## SMB domain-containing protein (5569443), Aedes aegypti

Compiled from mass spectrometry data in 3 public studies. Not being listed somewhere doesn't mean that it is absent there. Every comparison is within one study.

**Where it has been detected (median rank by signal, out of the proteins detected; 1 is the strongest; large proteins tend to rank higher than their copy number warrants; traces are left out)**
  midgut: no. 890 of 2900 (1 study)
  testis (Aedes aegypti with Wolbachia pipientis): no. 820 of 2400 (1 study)

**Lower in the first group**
  10 mM hemin for 24 h vs untreated, in whole fourth-instar larvae of Aedes aegypti Rockefeller strain: quantified only in Larvae control (n=3)

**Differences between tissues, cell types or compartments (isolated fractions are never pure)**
  early embryo vs testis, in Aedes aegypti: quantified only in testis (n=3)